**GAPN – NADP-dependent glyceraldehyde-3-phosphate dehydrogenase in Triticum aestivum [Q8LK61]**

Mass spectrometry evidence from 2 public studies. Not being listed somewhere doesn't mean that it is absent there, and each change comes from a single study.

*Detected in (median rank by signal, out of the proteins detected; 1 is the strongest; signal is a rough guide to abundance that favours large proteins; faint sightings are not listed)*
  leaf [#120 of 4100 (1 study)]
  root [#3500 of 6100 (1 study)]

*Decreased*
  drought (20% PEG-6000, 8 days) vs control — leaves of hydroponically grown wheat seedlings (cultivar Leningradskaya 6) — 1.4-fold (n=3)